Protein YceI (yceI), Escherichia coli

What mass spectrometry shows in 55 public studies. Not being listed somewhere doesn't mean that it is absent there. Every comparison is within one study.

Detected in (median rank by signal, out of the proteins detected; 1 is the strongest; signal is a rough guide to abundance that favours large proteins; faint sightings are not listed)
• cultured cells (Escherichia coli with Piromyces finnis) | rank 550 of 1600 (1 study)
• cultured cells | rank 810 of 1800 (47 studies, middle half 630 to 1100)
• cultured cells (Escherichia coli with Escherichia virus T7) | rank 1300 of 2700 (1 study)
• biofilm | rank 1100 of 2100 (2 studies, 1000 to 1200)
• cultured cells (Escherichia coli with Escherichia phage hildybeyeler) | rank 1500 of 2400 (1 study)
• biofilm (Proteus mirabilis with Escherichia coli) | rank 2600 of 5300 (1 study)
• biofilm (Proteus mirabilis with Escherichia coli with Enterococcus faecalis) | rank 2800 of 5700 (1 study)

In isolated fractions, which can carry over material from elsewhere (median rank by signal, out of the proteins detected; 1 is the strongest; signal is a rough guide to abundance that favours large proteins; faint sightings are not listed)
• cultured cells, insoluble fraction | rank 250 of 2100 (1 study)
• culture medium (Escherichia phage lambda with Escherichia coli) | rank 250 of 1500 (1 study)
• cultured cells, soluble fraction | rank 570 of 2100 (1 study)

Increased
• aerobic vs anaerobic growth, wild type, in uropathogenic Escherichia coli CFT073 cells grown in MOPS glucose minimal medium: 5.1-fold (n=3)
• aerobic vs anaerobic growth, wild type, in Escherichia coli K-12 MG1655 cells grown in MOPS glucose minimal medium: 4.4-fold (n=3)
• hfq deletion vs wild type, in Escherichia coli K-12 MG1655 cells grown in Gutnick minimal medium and nitrogen-starved for 24 h: 1.4-fold (n=3)
• 5x rnpA49 amplification vs rnpA49 parent, both at 30 C, in Escherichia coli K-12 MG1655 cultures: 1.4-fold (n=2)
• 5x rnpA49 amplification vs rnpA49 parent, both at 40 C, in Escherichia coli K-12 MG1655 cultures: 1.4-fold (n=2)
• K4M* strain vs K4e parental strain, in engineered formatotrophic Escherichia coli K4 strains: 4.7-fold (n=3)
• evolved K4Me1 vs K4e parental strain, in engineered formatotrophic Escherichia coli K4 strains: 5-fold (n=3)
• evolved K4Me2 vs K4e parental strain, in engineered formatotrophic Escherichia coli K4 strains: 3.2-fold (n=3)
• Resc4 expression vs natural metC expression, in soluble fraction of E. coli delta metC cells grown in minimal medium to stationary phase: 1.6-fold (n=3)
• EPEC-1 TirAA infection (2 h) vs uninfected, in human SNU-C5 colorectal cancer cells: 22-fold (n=2)

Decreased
• 90 min outgrowth vs stationary phase (0 min), in Escherichia coli K-12 cells growing in LB: 1.9-fold (n=2)
• nitroxoline-resistant mutant M10 vs wild type, in Escherichia coli ATCC 25922 grown to early stationary phase in Mueller-Hinton broth: 2-fold (n=4)
• corramycin (0.125x MIC) vs DMSO, in Escherichia coli ATCC 25922 cells grown in LB to early stationary phase: 1.5-fold (n=4)
• evolved K4Me2 vs K4e parental strain, during mevalonate production, in engineered formatotrophic Escherichia coli K4 strains carrying the mevalonate pathway plasmid: 2.3-fold (n=4)
• glucose plus casamino acids vs glucose only, wild type, in Escherichia coli BW25113 cells grown in M9 minimal medium: 3-fold (n=3)
• glucose plus casamino acids vs glucose only, argR deletion, in Escherichia coli BW25113 cells grown in M9 minimal medium: 2.9-fold (n=3)
• glucose plus casamino acids vs glucose only, strain LY177, in Escherichia coli cells grown in M9 minimal medium: 3.1-fold (n=3)